== Arabidopsis thaliana Col-0 shoot metabolites under mild drought ==

Col-0 plants were grown with ample nitrate in soil kept either well watered or at a reduced soil water content to impose a mild drought. Polar and semi-polar metabolites in the shoots were measured by gas chromatography-mass spectrometry after derivatization.

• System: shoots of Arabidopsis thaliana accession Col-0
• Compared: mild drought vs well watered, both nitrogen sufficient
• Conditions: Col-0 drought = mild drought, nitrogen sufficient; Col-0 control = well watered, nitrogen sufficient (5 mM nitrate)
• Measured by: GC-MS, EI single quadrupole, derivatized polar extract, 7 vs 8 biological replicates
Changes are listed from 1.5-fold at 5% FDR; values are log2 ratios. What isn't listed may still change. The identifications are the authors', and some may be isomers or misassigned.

Of 100 compounds tested, 2 were higher and 7 lower in “Col-0 drought” than in “Col-0 control”.

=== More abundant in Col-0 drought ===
• Proline | +2.1, 6/7 agree
• Agmatine | +0.9, 7/7 agree

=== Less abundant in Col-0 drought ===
• Phosphoric acid | -1.5, 7/7 agree
• Sulfite | -1.3, 7/7 agree
• Glucose 6-phosphate | -0.8, 7/7 agree
• Inositol 1-phosphate | -0.8, 7/7 agree
• 2-Oxoglutaric acid | -0.8, 7/7 agree
• Ferulic acid | -0.8, 5/6 agree
• trans-Aconitic acid | -0.8, 7/7 agree

Proline, a classic osmoprotectant that plants accumulate under water deficit, shows the largest rise. Phosphate, glucose 6-phosphate, inositol 1-phosphate and the organic acids 2-oxoglutarate and aconitate are lower under drought.